Gallus gallus ENO3 (Beta-enolase)

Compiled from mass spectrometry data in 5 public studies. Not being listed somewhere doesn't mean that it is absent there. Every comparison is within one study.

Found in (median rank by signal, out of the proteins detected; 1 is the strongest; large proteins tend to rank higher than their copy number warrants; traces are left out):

  breast muscle  no. 18 of 840 (2 studies, 13 to 24)
  blood plasma  no. 78 of 660 (1 study)
  bursa of Fabricius (Gallus gallus with Reticuloendotheliosis virus)  no. 3400 of 5600 (1 study)

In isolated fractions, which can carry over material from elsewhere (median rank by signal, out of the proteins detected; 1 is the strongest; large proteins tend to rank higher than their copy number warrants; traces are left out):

  pectoralis major muscle, sarcoplasmic reticulum  no. 4 of 1700 (1 study)